**Probable ribosome biogenesis protein RLP24 (rsl-24D1), Caenorhabditis elegans [Q17606]**

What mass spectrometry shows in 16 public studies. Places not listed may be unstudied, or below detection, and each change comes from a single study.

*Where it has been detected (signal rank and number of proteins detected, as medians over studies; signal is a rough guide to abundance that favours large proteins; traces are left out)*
  whole organism	#1100 of 3800 (3 studies, 1000 to 2000)
  gonad	#990 of 2500 (1 study)
  whole body	#1500 of 5200 (6 studies, 1200 to 2400)
  L4 larva	#2100 of 6000 (1 study)
  young adult	#2400 of 5200 (2 studies, 1800 to 3000)
  larva	#2100 of 3300 (1 study)
  whole animal	#2600 of 5000 (3 studies, 2200 to 2700)

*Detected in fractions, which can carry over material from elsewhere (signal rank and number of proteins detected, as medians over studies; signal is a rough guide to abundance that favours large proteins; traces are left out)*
  L4 larva, mitochondria	#1300 of 5900 (1 study)

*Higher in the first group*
  ncl-1 RNAi vs control RNAi at adult day 6 [whole adult Caenorhabditis elegans worms fed E. coli HT115]: 1.9-fold (n=5)
  ncl-1 RNAi vs control RNAi at adult day 12 [whole adult Caenorhabditis elegans worms fed E. coli HT115]: 2.2-fold (n=5)

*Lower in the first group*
  day 5 vs day 1 of adulthood, wild type [whole adult C. elegans worms]: 2-fold (n=4)
  daf-2(e1370) vs wild type, both at day 15 of adulthood [whole adult C. elegans worms]: 2.3-fold (n=4)
  adult day 12 vs adult day 2, both control RNAi [whole adult Caenorhabditis elegans worms fed E. coli HT115]: 2.2-fold (n=5)

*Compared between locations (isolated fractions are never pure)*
  gonad vs intestine, single-worm tissue [Caenorhabditis elegans]: 6.2-fold higher (n=6)
  gonad vs intestine, tissue pooled from five worms [Caenorhabditis elegans]: 2.2-fold higher (n=4)